## ARC15 (Actin-related protein 2/3 complex subunit 5) in Saccharomyces cerevisiae [P40518]

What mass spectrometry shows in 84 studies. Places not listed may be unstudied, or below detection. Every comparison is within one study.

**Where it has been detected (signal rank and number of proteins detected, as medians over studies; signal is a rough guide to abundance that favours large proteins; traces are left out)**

- colonies — #420 of 2500 (1 study)
- cultured cells — #750 of 3000 (78 studies, middle half 540 to 1000)
- meiotic cells — #710 of 2600 (1 study)

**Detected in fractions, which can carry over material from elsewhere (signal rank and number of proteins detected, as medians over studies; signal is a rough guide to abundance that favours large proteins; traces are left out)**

- cultured cells, 78,000 g pellet — #480 of 2800 (1 study)
- cultured cells, soluble fraction — #610 of 2700 (2 studies, 570 to 650)
- cultured cells, 24,000 g pellet — #830 of 3400 (1 study)
- cultured cells, cytosol — #720 of 2600 (1 study)
- cultured cells, nucleus — #870 of 3300 (1 study)
- cultured cells, 12,000 g pellet — #1000 of 3600 (1 study)
- cultured cells, 1,000 g pellet — #1100 of 3900 (1 study)
- cultured cells, mitochondria — #1200 of 4100 (1 study)

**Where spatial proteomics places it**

- actin-associated — yeast cells
- actin cytoskeleton — yeast cells

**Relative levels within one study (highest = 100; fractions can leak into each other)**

- fractions of cultured cells: whole 100, crude membranes 44, carbonate-washed membranes 4, ER membranes, Rtn1 immunoisolation 2
- fractions of cultured cells: 78,000 g pellet 100, cytosol 73, 1,000 g pellet 68, 24,000 g pellet 63, down to 6,000 g pellet 48

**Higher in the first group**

- Saccharomyces cerevisiae P1 strain colonies grown 4 days on GMA medium; whi2 deletion vs wild type: 1.5x (n=3)
- Saccharomyces cerevisiae P1 strain colonies grown 4 days on GMA medium; psr1 psr2 double deletion vs wild type: 1.6x (n=3)
- haploid Saccharomyces cerevisiae cells grown in SCD medium; prior heat shock vs no heat shock, 1 h glucose starvation: 1.8x (n=4)
- mitochondria isolated from Saccharomyces cerevisiae YPH499 cells; 37 °C vs 23 °C in wild type: 1.5x (n=4)

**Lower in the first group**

- whole cells of Saccharomyces cerevisiae strain BY4741; oleate vs glucose as carbon source: 1.5x (n=4)